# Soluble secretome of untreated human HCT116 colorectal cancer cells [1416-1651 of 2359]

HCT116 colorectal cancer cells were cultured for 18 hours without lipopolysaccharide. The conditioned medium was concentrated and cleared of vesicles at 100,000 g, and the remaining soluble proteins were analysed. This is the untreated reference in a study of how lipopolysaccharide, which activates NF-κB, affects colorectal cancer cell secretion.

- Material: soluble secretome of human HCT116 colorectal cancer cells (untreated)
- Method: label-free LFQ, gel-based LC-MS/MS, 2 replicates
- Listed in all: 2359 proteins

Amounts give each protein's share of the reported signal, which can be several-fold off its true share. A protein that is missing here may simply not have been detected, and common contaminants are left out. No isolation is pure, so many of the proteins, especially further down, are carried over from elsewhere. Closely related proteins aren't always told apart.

| Rank | Gene name | Protein name | Share (ppm) | Detected in | Usual location |
| --- | --- | --- | --- | --- | --- |
| 1416 | CNPY3 | Protein canopy homolog 3 | 34 | 2/2 | endoplasmic reticulum |
| 1417 | NLE1 | Notchless protein homolog 1 | 34 | 2/2 | nucleus and nucleolus |
| 1418 | TUBB8 | Tubulin beta-8 chain | 34 | 1/2 | cytoplasm and cytoskeleton |
| 1419 | LAMB3 | Laminin subunit beta-3 | 34 | 2/2 | secreted and extracellular space |
| 1420 | LSM3 | U6 snRNA-associated Sm-like protein LSm3 | 34 | 2/2 | nucleus |
| 1421 | UBFD1 | Ubiquitin domain-containing protein UBFD1 | 33 | 2/2 |  |
| 1422 | PITPNA | Phosphatidylinositol transfer protein alpha isoform | 33 | 2/2 | cytoplasm and nucleus |
| 1423 | ABI1 | Abl interactor 1 | 33 | 2/2 | cytoplasm and nucleus |
| 1424 | ISG20 | Interferon-stimulated gene 20 kDa protein | 33 | 2/2 | nucleus and nucleolus |
| 1425 | DNM1L | Dynamin-1-like protein | 33 | 2/2 | cytoplasm and cytosol |
| 1426 | GET3 | ATPase GET3 | 33 | 2/2 | cytoplasm and endoplasmic reticulum |
| 1427 | PDE12 | 2',5'-phosphodiesterase 12 | 33 | 2/2 | mitochondrion |
| 1428 | PPP4C | Serine/threonine-protein phosphatase 4 catalytic subunit | 33 | 2/2 | cytoplasm and nucleus |
| 1429 | ARHGAP1 | Rho GTPase-activating protein 1 | 33 | 2/2 | cytoplasm |
| 1430 | NUDT9 | ADP-ribose pyrophosphatase, mitochondrial | 33 | 2/2 | mitochondrion |
| 1431 | ARHGAP29 | Rho GTPase-activating protein 29 | 33 | 2/2 |  |
| 1432 | POLR2B | DNA-directed RNA polymerase II subunit RPB2 | 33 | 2/2 | nucleus |
| 1433 | RPL31 | Large ribosomal subunit protein eL31 | 33 | 2/2 | cytoplasm |
| 1434 | UBE2H | Ubiquitin-conjugating enzyme E2 H | 33 | 2/2 |  |
| 1435 | PDGFRL | Platelet-derived growth factor receptor-like protein | 32 | 2/2 | secreted |
| 1436 | ARL3 | ADP-ribosylation factor-like protein 3 | 32 | 2/2 | Golgi and cytoplasm |
| 1437 | DIABLO | Diablo IAP-binding mitochondrial protein | 32 | 2/2 | mitochondrion and cytoplasm |
| 1438 | ATF6 | Cyclic AMP-dependent transcription factor ATF-6 alpha | 32 | 2/2 | endoplasmic reticulum and Golgi |
| 1439 | UBQLN1 | Ubiquilin-1 | 32 | 2/2 | cytoplasm and nucleus |
| 1440 | TTC9C | Tetratricopeptide repeat protein 9C | 32 | 2/2 |  |
| 1441 | CTBP1 | C-terminal-binding protein 1 | 32 | 2/2 | cytoplasm and nucleus |
| 1442 | TRAP1 | Heat shock protein 75 kDa, mitochondrial | 32 | 2/2 | mitochondrion |
| 1443 | ATP5F1B | ATP synthase F(1) complex subunit beta, mitochondrial | 32 | 2/2 | mitochondrion |
| 1444 | RABGGTB | Geranylgeranyl transferase type-2 subunit beta | 32 | 2/2 |  |
| 1445 | MORF4L1 | Mortality factor 4-like protein 1 | 32 | 2/2 | nucleus |
| 1446 | RPL38 | Large ribosomal subunit protein eL38 | 32 | 2/2 | cytoplasm |
| 1447 | WBP2 | WW domain-binding protein 2 | 32 | 2/2 | cytoplasm and nucleus |
| 1448 | RPL4 | Large ribosomal subunit protein uL4 | 32 | 2/2 | cytoplasm |
| 1449 | EFNB2 | Ephrin-B2 | 32 | 2/2 | cell membrane and cell junction |
| 1450 | RANBP2/RGPD5/RGPD8/… | E3 SUMO-protein ligase RanBP2 | 32 | 2/2 | nucleus and nuclear pore complex |
| 1451 | HDDC2 | 5'-deoxynucleotidase HDDC2 | 31 | 2/2 |  |
| 1452 | SERPINF1 | Pigment epithelium-derived factor | 31 | 1/2 | secreted and melanosome |
| 1453 | IFT25 | Intraflagellar transport protein 25 homolog | 31 | 2/2 | cell projection and cilium |
| 1454 | DNAJA2 | DnaJ homolog subfamily A member 2 | 31 | 2/2 | membrane |
| 1455 | PTPN23 | Tyrosine-protein phosphatase non-receptor type 23 | 31 | 2/2 | nucleus and cytoplasm |
| 1456 | FKBP5 | Peptidyl-prolyl cis-trans isomerase FKBP5 | 31 | 2/2 | cytoplasm and nucleus |
| 1457 | NHP2 | H/ACA ribonucleoprotein complex subunit 2 | 31 | 2/2 | nucleus and nucleolus |
| 1458 | SYNE1 | Nesprin-1 | 31 | 1/2 | nucleus and cytoplasm |
| 1459 | RECQL | ATP-dependent DNA helicase Q1 | 31 | 2/2 | nucleus |
| 1460 | LSM8 | U6 snRNA-associated Sm-like protein LSm8 | 31 | 2/2 | nucleus |
| 1461 | KIFBP | KIF-binding protein | 31 | 2/2 | cytoplasm and cytoskeleton |
| 1462 | CPNE3 | Copine-3 | 31 | 2/2 | nucleus and cytoplasm |
| 1463 | HCFC1/HCFC2 | Host cell factor 1 | 31 | 2/2 | cytoplasm and nucleus |
| 1464 | MAPK14 | Mitogen-activated protein kinase 14 | 31 | 2/2 | cytoplasm and nucleus |
| 1465 | UBL4A | Ubiquitin-like protein 4A | 31 | 2/2 | cytoplasm and cytosol |
| 1466 | SUMO1 | Small ubiquitin-related modifier 1 | 30 | 2/2 | nucleus and cytoplasm |
| 1467 | CRLF1 | Cytokine receptor-like factor 1 | 30 | 2/2 | secreted |
| 1468 | JAG1 | Protein jagged-1 | 30 | 2/2 | membrane and cell membrane |
| 1469 | GYG1 | Glycogenin-1 | 30 | 2/2 | cytoplasm and nucleus |
| 1470 | RPL18A | Large ribosomal subunit protein eL20 | 30 | 2/2 | cytoplasm |
| 1471 | PABPN1/BCL2L2/PABPN1L | Polyadenylate-binding protein 2 | 30 | 2/2 | nucleus and cytoplasm |
| 1472 | MYH10 | Myosin-10 | 30 | 2/2 | cell projection and lamellipodium |
| 1473 | NUDT1 | Oxidized purine nucleoside triphosphate hydrolase | 30 | 2/2 | cytoplasm and cytosol |
| 1474 | TYMP | Thymidine phosphorylase | 30 | 2/2 |  |
| 1475 | CTBS | Di-N-acetylchitobiase | 30 | 2/2 | lysosome |
| 1476 | SNRPF | Small nuclear ribonucleoprotein F | 30 | 1/2 | cytoplasm and cytosol |
| 1477 | NAGK | N-acetyl-D-glucosamine kinase | 30 | 2/2 |  |
| 1478 | CRIP2 | Cysteine-rich protein 2 | 30 | 2/2 |  |
| 1479 | POLR2A | DNA-directed RNA polymerase II subunit RPB1 | 29 | 2/2 | nucleus and cytoplasm |
| 1480 | SPINT2 | Kunitz-type protease inhibitor 2 | 29 | 2/2 | cell membrane and cytoplasm |
| 1481 | NCBP1 | Nuclear cap-binding protein subunit 1 | 29 | 2/2 | nucleus and cytoplasm |
| 1482 | GNAI1 | Guanine nucleotide-binding protein G(i) subunit alpha-1 | 29 | 2/2 | nucleus and cytoplasm |
| 1483 | OSMR | Oncostatin-M-specific receptor subunit beta | 29 | 2/2 | membrane |
| 1484 | PDIA5 | Protein disulfide-isomerase A5 | 29 | 2/2 | endoplasmic reticulum |
| 1485 | MATN2 | Matrilin-2 | 29 | 2/2 | secreted |
| 1486 | TUBA4A | Tubulin alpha-4A chain | 29 | 2/2 | cytoplasm and cytoskeleton |
| 1487 | RPL3/RPL3L | Large ribosomal subunit protein uL3 | 29 | 1/2 | nucleus and nucleolus |
| 1488 | MGAT1 | Alpha-1,3-mannosyl-glycoprotein 2-beta-N-acetylglucosaminyltransferase | 29 | 2/2 | Golgi and cytoplasm |
| 1489 | RABGGTA | Geranylgeranyl transferase type-2 subunit alpha | 29 | 2/2 |  |
| 1490 | PPCS | Phosphopantothenate--cysteine ligase | 29 | 2/2 |  |
| 1491 | MYBBP1A | Myb-binding protein 1A | 29 | 2/2 | cytoplasm and nucleus |
| 1492 | NUDT15 | Nucleotide triphosphate diphosphatase NUDT15 | 29 | 2/2 |  |
| 1493 | TRMT112 | Multifunctional methyltransferase subunit TRM112-like protein | 29 | 2/2 | nucleus and nucleoplasm |
| 1494 | DPCD | Protein DPCD | 29 | 2/2 |  |
| 1495 | SGCE | Epsilon-sarcoglycan | 29 | 2/2 | cell membrane and sarcolemma |
| 1496 | PSMG1 | Proteasome assembly chaperone 1 | 29 | 2/2 | cytoplasm and endoplasmic reticulum |
| 1497 | ASS1 | Argininosuccinate synthase | 29 | 1/2 | cytoplasm and cytosol |
| 1498 | FBXO22 | F-box only protein 22 | 29 | 2/2 | cytoplasm and nucleus |
| 1499 | BRCC3 | Lys-63-specific deubiquitinase BRCC36 | 28 | 2/2 | nucleus and cytoplasm |
| 1500 | AGO2 | Protein argonaute-2 | 28 | 2/2 | cytoplasm and p-body |
| 1501 | CAT | Catalase | 28 | 2/2 | peroxisome |
| 1502 | ALDH7A1 | Alpha-aminoadipic semialdehyde dehydrogenase | 28 | 2/2 | cytoplasm and cytosol |
| 1503 | CHRD | Chordin | 28 | 2/2 | secreted |
| 1504 | STX7 | Syntaxin-7 | 28 | 2/2 | early endosome membrane |
| 1505 | S100A13 | Protein S100-A13 | 28 | 1/2 | cytoplasm and secreted |
| 1506 | PURA | Transcriptional activator protein Pur-alpha | 28 | 2/2 | nucleus |
| 1507 | XRCC4 | DNA repair protein XRCC4 | 28 | 2/2 | nucleus and chromosome |
| 1508 | PUS7 | Pseudouridylate synthase 7 homolog | 28 | 2/2 | nucleus |
| 1509 | RANBP3 | Ran-binding protein 3 | 28 | 2/2 | cytoplasm and nucleus |
| 1510 | RPL22L1 | Ribosomal protein eL22-like | 28 | 2/2 |  |
| 1511 | SNX5 | Sorting nexin-5 | 28 | 2/2 | endosome and early endosome |
| 1512 | USP15 | Ubiquitin carboxyl-terminal hydrolase 15 | 28 | 2/2 | cytoplasm and nucleus |
| 1513 | CHST11 | Carbohydrate sulfotransferase 11 | 28 | 2/2 | Golgi |
| 1514 | RPL29 | Large ribosomal subunit protein eL29 | 28 | 1/2 | cytoplasm |
| 1515 | EPHB4/EPHA8 | Ephrin type-B receptor 4 | 28 | 2/2 | cell membrane |
| 1516 | TIPRL | TIP41-like protein | 28 | 2/2 | cytoplasm |
| 1517 | EPHB2 | Ephrin type-B receptor 2 | 27 | 2/2 | cell membrane and cell projection |
| 1518 | FAHD1 | Oxaloacetate tautomerase FAHD1, mitochondrial | 27 | 2/2 | mitochondrion and cytoplasm |
| 1519 | ACO2 | Aconitate hydratase, mitochondrial | 27 | 2/2 | mitochondrion |
| 1520 | PBDC1 | Protein PBDC1 | 27 | 2/2 |  |
| 1521 | DLG1 | Disks large homolog 1 | 27 | 2/2 | cell membrane and basolateral cell membrane |
| 1522 | SEC24D | Protein transport protein Sec24D | 27 | 2/2 | cytoplasmic vesicle and copii-coated vesicle membrane |
| 1523 | PRKAR2A/PRKAR2B | cAMP-dependent protein kinase type II-alpha regulatory subunit | 27 | 2/2 | cytoplasm and cell membrane |
| 1524 | EXOSC9 | Exosome complex component RRP45 | 27 | 2/2 | cytoplasm and nucleus |
| 1525 | PLCG2 | 1-phosphatidylinositol 4,5-bisphosphate phosphodiesterase gamma-2 | 27 | 2/2 | membrane raft |
| 1526 | FNTA | Protein farnesyltransferase/geranylgeranyltransferase type-1 subunit alpha | 27 | 2/2 |  |
| 1527 | ADK | Adenosine kinase | 27 | 2/2 | nucleus and cytoplasm |
| 1528 | DHPS | Deoxyhypusine synthase | 27 | 2/2 |  |
| 1529 | SRXN1 | Sulfiredoxin-1 | 27 | 2/2 | cytoplasm |
| 1530 | SMYD5 | Protein-lysine N-trimethyltransferase SMYD5 | 27 | 2/2 | cytoplasm |
| 1531 | HSD17B4 | Peroxisomal multifunctional enzyme type 2 | 27 | 2/2 | peroxisome |
| 1532 | CAVIN1 | Caveolae-associated protein 1 | 27 | 2/2 | membrane and caveola |
| 1533 | CLTB | Clathrin light chain B | 27 | 2/2 | cytoplasmic vesicle membrane and membrane |
| 1534 | AP3D1 | AP-3 complex subunit delta-1 | 27 | 2/2 | cytoplasm and Golgi |
| 1535 | ACBD3 | Golgi resident protein GCP60 | 26 | 2/2 | Golgi and mitochondrion |
| 1536 | TOLLIP | Toll-interacting protein | 26 | 2/2 | cytoplasm and endosome |
| 1537 | WDR43 | WD repeat-containing protein 43 | 26 | 2/2 | nucleus and nucleolus |
| 1538 | PSIP1 | PC4 and SFRS1-interacting protein | 26 | 2/2 | nucleus |
| 1539 | CD2AP | CD2-associated protein | 26 | 2/2 | cytoplasm and cytoskeleton |
| 1540 | GLB1/GLB1L | Beta-galactosidase | 26 | 2/2 | lysosome and cytoplasm |
| 1541 | HDAC1 | Histone deacetylase 1 | 26 | 2/2 | nucleus |
| 1542 | WDR45B | WD repeat domain phosphoinositide-interacting protein 3 | 26 | 2/2 | preautophagosomal structure and lysosome |
| 1543 | LSM1 | U6 snRNA-associated Sm-like protein LSm1 | 26 | 2/2 | cytoplasm and p-body |
| 1544 | MELTF | Melanotransferrin | 26 | 2/2 | cell membrane |
| 1545 | SEC24A | Protein transport protein Sec24A | 26 | 2/2 | cytoplasmic vesicle and copii-coated vesicle membrane |
| 1546 | CRYZL1 | Quinone oxidoreductase-like protein 1 | 26 | 2/2 | early endosome |
| 1547 | GALNS | N-acetylgalactosamine-6-sulfatase | 26 | 2/2 | lysosome |
| 1548 | STAT3 | Signal transducer and activator of transcription 3 | 26 | 2/2 | cytoplasm and nucleus |
| 1549 | KIN | DNA/RNA-binding protein KIN17 | 25 | 2/2 | nucleus and cytoplasm |
| 1550 | RBM26 | RNA-binding protein 26 | 25 | 2/2 |  |
| 1551 | HDDC3 | Guanosine-3',5'-bis(diphosphate) 3'-pyrophosphohydrolase MESH1 | 25 | 2/2 |  |
| 1552 | GTF2B | Transcription initiation factor IIB | 25 | 2/2 | nucleus and chromosome |
| 1553 | CWF19L1 | CWF19-like protein 1 | 25 | 2/2 |  |
| 1554 | LAMTOR1 | Ragulator complex protein LAMTOR1 | 25 | 2/2 | lysosome and late endosome membrane |
| 1555 | ARF5 | ADP-ribosylation factor 5 | 25 | 1/2 | Golgi and cytoplasm |
| 1556 | SUPT5H | Transcription elongation factor SPT5 | 25 | 2/2 | nucleus |
| 1557 | ZYX | Zyxin | 25 | 2/2 | cytoplasm and cytoskeleton |
| 1558 | HDHD2 | Haloacid dehalogenase-like hydrolase domain-containing protein 2 | 25 | 2/2 |  |
| 1559 | CASP3 | Caspase-3 | 25 | 2/2 | cytoplasm |
| 1560 | SMARCC1 | SWI/SNF complex subunit SMARCC1 | 25 | 2/2 | nucleus and cytoplasm |
| 1561 | GLUL | Glutamine synthetase | 25 | 2/2 | cytoplasm and cytosol |
| 1562 | EXOSC8 | Exosome complex component RRP43 | 25 | 2/2 | cytoplasm and nucleus |
| 1563 | TRMT1 | tRNA (guanine(26)-N(2))-dimethyltransferase | 25 | 2/2 | mitochondrion and nucleus |
| 1564 | MT2A/MT1X/MT1G/… | Metallothionein-2 | 25 | 1/2 |  |
| 1565 | INTS13 | Integrator complex subunit 13 | 25 | 2/2 | nucleus and cytoplasm |
| 1566 | SH3KBP1 | SH3 domain-containing kinase-binding protein 1 | 25 | 2/2 | cytoplasm and cytoskeleton |
| 1567 | PUDP | Pseudouridine-5'-phosphatase | 25 | 2/2 |  |
| 1568 | EXOSC2 | Exosome complex component RRP4 | 24 | 2/2 | cytoplasm and nucleus |
| 1569 | MFGE8 | Lactadherin | 24 | 2/2 | membrane and secreted |
| 1570 | RALY | RNA-binding protein Raly | 24 | 2/2 | nucleus |
| 1571 | LTBP1 | Latent-transforming growth factor beta-binding protein 1 | 24 | 2/2 | secreted and extracellular space |
| 1572 | GALNT1/GALNT13 | Polypeptide N-acetylgalactosaminyltransferase 1 | 24 | 2/2 | Golgi and secreted |
| 1573 | KYAT3 | Kynurenine--oxoglutarate transaminase 3 | 24 | 2/2 |  |
| 1574 | DBNL | Drebrin-like protein | 24 | 2/2 | cytoplasm and cytoskeleton |
| 1575 | P3H1 | Prolyl 3-hydroxylase 1 | 24 | 2/2 | endoplasmic reticulum and secreted |
| 1576 | EPS8L2 | Epidermal growth factor receptor kinase substrate 8-like protein 2 | 24 | 2/2 | cytoplasm and cell projection |
| 1577 | APIP | Methylthioribulose-1-phosphate dehydratase | 24 | 2/2 | cytoplasm |
| 1578 | XPOT | Exportin-T | 24 | 2/2 | nucleus and cytoplasm |
| 1579 | VPS37B | Vacuolar protein sorting-associated protein 37B | 24 | 2/2 | late endosome membrane |
| 1580 | CHD4 | Chromodomain-helicase-DNA-binding protein 4 | 24 | 2/2 | nucleus and cytoplasm |
| 1581 | PPP1R8 | Nuclear inhibitor of protein phosphatase 1 | 24 | 2/2 | nucleus and cytoplasm |
| 1582 | GRWD1 | Glutamate-rich WD repeat-containing protein 1 | 24 | 2/2 | nucleus and nucleolus |
| 1583 | MAN1A2 | Mannosyl-oligosaccharide 1,2-alpha-mannosidase IB | 24 | 2/2 | Golgi |
| 1584 | SNCG | Gamma-synuclein | 24 | 1/2 | cytoplasm and perinuclear region |
| 1585 | B4GALT4 | Beta-1,4-galactosyltransferase 4 | 24 | 2/2 | Golgi and secreted |
| 1586 | STAG2 | Cohesin subunit SA-2 | 24 | 2/2 | nucleus and chromosome |
| 1587 | XRCC1 | DNA repair protein XRCC1 | 24 | 2/2 | nucleus and chromosome |
| 1588 | LHPP | Phospholysine phosphohistidine inorganic pyrophosphate phosphatase | 24 | 2/2 | cytoplasm and nucleus |
| 1589 | ILKAP | Integrin-linked kinase-associated serine/threonine phosphatase 2C | 24 | 2/2 | cytoplasm |
| 1590 | CRTAP | Cartilage-associated protein | 24 | 2/2 | secreted and extracellular space |
| 1591 | CD63 | CD63 antigen | 24 | 1/2 | cell membrane and lysosome |
| 1592 | SAAL1 | Protein SAAL1 | 24 | 2/2 | nucleus |
| 1593 | ATP6V1E1/ATP6V1E2 | V-type proton ATPase subunit E 1 | 23 | 2/2 | apical cell membrane and cytoplasmic vesicle |
| 1594 | HLA-C | HLA class I histocompatibility antigen, C alpha chain | 23 | 2/2 | cell membrane and endoplasmic reticulum |
| 1595 | LGALSL | Galectin-related protein | 23 | 2/2 |  |
| 1596 | DDX39A | ATP-dependent RNA helicase DDX39A | 23 | 2/2 | nucleus and cytoplasm |
| 1597 | BAG6 | Large proline-rich protein BAG6 | 23 | 2/2 | cytoplasm and cytosol |
| 1598 | CFAP20 | Cilia- and flagella-associated protein 20 | 23 | 1/2 | nucleus and cytoplasm |
| 1599 | FN3KRP | Ketosamine-3-kinase | 23 | 2/2 |  |
| 1600 | MAN2B2 | Epididymis-specific alpha-mannosidase | 23 | 2/2 | secreted |
| 1601 | PAXX | Protein PAXX | 23 | 2/2 | nucleus and chromosome |
| 1602 | B4GAT1 | Beta-1,4-glucuronyltransferase 1 | 23 | 2/2 | Golgi |
| 1603 | CTBP2 | C-terminal-binding protein 2 | 23 | 2/2 | nucleus and synapse |
| 1604 | ARRDC1 | Arrestin domain-containing protein 1 | 23 | 2/2 | cell membrane |
| 1605 | PFDN1 | Prefoldin subunit 1 | 23 | 1/2 |  |
| 1606 | NAE1 | NEDD8-activating enzyme E1 regulatory subunit | 23 | 2/2 | cell membrane |
| 1607 | FLII | Protein flightless-1 homolog | 23 | 2/2 | nucleus and cytoplasm |
| 1608 | NPNT | Nephronectin | 23 | 2/2 | secreted and extracellular space |
| 1609 | CHRAC1 | Chromatin accessibility complex protein 1 | 23 | 2/2 | nucleus |
| 1610 | CSNK1A1/CSNK1A1L | Casein kinase I isoform alpha | 23 | 2/2 | cytoplasm and cytoskeleton |
| 1611 | RABEPK | Rab9 effector protein with kelch motifs | 23 | 2/2 | cytoplasm and endosome membrane |
| 1612 | SDF2L1 | Stromal cell-derived factor 2-like protein 1 | 22 | 2/2 | endoplasmic reticulum |
| 1613 | LIPA | Lysosomal acid lipase/cholesteryl ester hydrolase | 22 | 2/2 | lysosome |
| 1614 | NCOA5 | Nuclear receptor coactivator 5 | 22 | 2/2 | nucleus |
| 1615 | HIBCH | 3-hydroxyisobutyryl-CoA hydrolase, mitochondrial | 22 | 2/2 | mitochondrion |
| 1616 | ATP6V1C1 | V-type proton ATPase subunit C 1 | 22 | 2/2 | cytoplasmic vesicle and secretory vesicle |
| 1617 | PPM1A | Protein phosphatase 1A | 22 | 2/2 | nucleus and cytoplasm |
| 1618 | VPS25 | Vacuolar protein-sorting-associated protein 25 | 22 | 2/2 | cytoplasm and endosome membrane |
| 1619 | SCRN2 | Secernin-2 | 22 | 2/2 |  |
| 1620 | RPL6 | Large ribosomal subunit protein eL6 | 22 | 2/2 | cytoplasm and cytosol |
| 1621 | PTRHD1 | Putative peptidyl-tRNA hydrolase PTRHD1 | 22 | 2/2 |  |
| 1622 | OSTF1 | Osteoclast-stimulating factor 1 | 22 | 2/2 | cytoplasm |
| 1623 | LSM12 | Protein LSM12 | 22 | 2/2 | cytoplasm |
| 1624 | SNRPB2 | U2 small nuclear ribonucleoprotein B'' | 22 | 1/2 | nucleus |
| 1625 | AAMP | Angio-associated migratory cell protein | 22 | 2/2 | cell membrane and cytoplasm |
| 1626 | MYOF | Myoferlin | 22 | 1/2 | cell membrane and nucleus |
| 1627 | PDLIM1 | PDZ and LIM domain protein 1 | 22 | 2/2 | cytoplasm and cytoskeleton |
| 1628 | LRRC20 | Leucine-rich repeat-containing protein 20 | 22 | 2/2 |  |
| 1629 | PTK2 | Focal adhesion kinase 1 | 22 | 2/2 | cell junction and focal adhesion |
| 1630 | SHTN1 | Shootin-1 | 21 | 2/2 | perikaryon and cell projection |
| 1631 | BYSL | Bystin | 21 | 2/2 | cytoplasm and nucleus |
| 1632 | TMA16 | Translation machinery-associated protein 16 | 21 | 2/2 | nucleus |
| 1633 | AP3M1 | AP-3 complex subunit mu-1 | 21 | 2/2 | Golgi and cytoplasmic vesicle membrane |
| 1634 | RRM2B | Ribonucleoside-diphosphate reductase subunit M2 B | 21 | 2/2 | cytoplasm and nucleus |
| 1635 | SRP68 | Signal recognition particle subunit SRP68 | 21 | 2/2 | cytoplasm and nucleus |
| 1636 | STX12 | Syntaxin-12 | 21 | 2/2 | endosome membrane and Golgi |
| 1637 | ENAH/EVL | Protein enabled homolog | 21 | 2/2 | cytoplasm and cytoskeleton |
| 1638 | TRA2B | Transformer-2 protein homolog beta | 21 | 2/2 | nucleus |
| 1639 | CA13 | Carbonic anhydrase 13 | 21 | 2/2 |  |
| 1640 | BAG3 | BAG family molecular chaperone regulator 3 | 21 | 2/2 | nucleus and cytoplasm |
| 1641 | GTF2A2 | Transcription initiation factor IIA subunit 2 | 21 | 2/2 | nucleus |
| 1642 | CSTF3 | Cleavage stimulation factor subunit 3 | 21 | 2/2 | nucleus |
| 1643 | CDC5L | Cell division cycle 5-like protein | 21 | 2/2 | nucleus and cytoplasm |
| 1644 | GSTK1 | Glutathione S-transferase kappa 1 | 21 | 2/2 | peroxisome |
| 1645 | HEBP2 | Heme-binding protein 2 | 21 | 2/2 | cytoplasm and mitochondrion |
| 1646 | PPP1R14B/LIMK2 | Protein phosphatase 1 regulatory subunit 14B | 21 | 2/2 | cytoplasm |
| 1647 | FGFR4 | Fibroblast growth factor receptor 4 | 21 | 2/2 | cell membrane and endosome |
| 1648 | HNRNPUL2 | Heterogeneous nuclear ribonucleoprotein U-like protein 2 | 21 | 2/2 | nucleus |
| 1649 | AMPD2 | AMP deaminase 2 | 21 | 2/2 |  |
| 1650 | TCN1 | Transcobalamin-1 | 21 | 2/2 | secreted |
| 1651 | ROCK1 | Rho-associated protein kinase 1 | 21 | 2/2 | cytoplasm and cytoskeleton |